Saccharomyces cerevisiae PDR17 Phosphatidylinositol transfer protein PDR17 [P53844]

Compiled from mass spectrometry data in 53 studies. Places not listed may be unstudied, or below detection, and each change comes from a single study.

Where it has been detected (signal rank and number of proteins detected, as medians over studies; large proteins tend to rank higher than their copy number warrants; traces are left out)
- cultured cells | #1800 of 3600 (48 studies, middle half 1400 to 2000)

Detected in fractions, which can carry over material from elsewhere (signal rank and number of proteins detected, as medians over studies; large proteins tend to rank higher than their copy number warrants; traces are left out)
- cultured cells, crude membranes | #860 of 3500 (1 study)

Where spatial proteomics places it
- cytosol | yeast cells

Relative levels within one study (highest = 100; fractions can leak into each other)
- fractions of cultured cells: crude membranes 100, whole 71, carbonate-washed membranes 35, ER membranes, Rtn1 immunoisolation 22

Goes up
- diploid SK1 budding yeast cells; 10 h vs 0 h in sporulation medium: 2x (n=3)

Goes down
- Saccharomyces cerevisiae cells; ethanol vs glucose as carbon source, wild type: 1.7x (n=4)
- whole cells of Saccharomyces cerevisiae strain BY4741; oleate vs glucose as carbon source: 1.6x (n=4)

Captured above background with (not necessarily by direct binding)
- anti-HA pull-downs from Saccharomyces cerevisiae cell lysates; HA-PUB1 WT pull-down vs background control pull-down: quantified only in PUB1 WT (n=5)
- anti-HA pull-downs from Saccharomyces cerevisiae cell lysates; HA-PUB1 mutant N pull-down vs background control pull-down: quantified only in PUB1 mutant N (n=5)
- anti-ALFA pull-downs from Saccharomyces cerevisiae cells; ALFA-tagged Lcb1 lacking transmembrane helix 1 pull-down vs untagged control pull-down: 2.9x (n=3)

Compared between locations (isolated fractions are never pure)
- Saccharomyces cerevisiae cells expressing Elo3 bait grown in SCD complete medium; Elo3-isolated ER membranes vs whole cell lysate: 2x lower (n=3)
- Saccharomyces cerevisiae cells expressing Rtn1 bait grown in SCD complete medium; Rtn1-isolated ER membranes vs whole cell lysate: 1.8x lower (n=3)

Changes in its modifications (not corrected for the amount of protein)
- T11 phosphorylation (P53844): Saccharomyces cerevisiae wild-type cells grown in synthetic dextrose complete medium; nitrogen starvation vs exponential growth, wild type: 1.7x higher (n=6)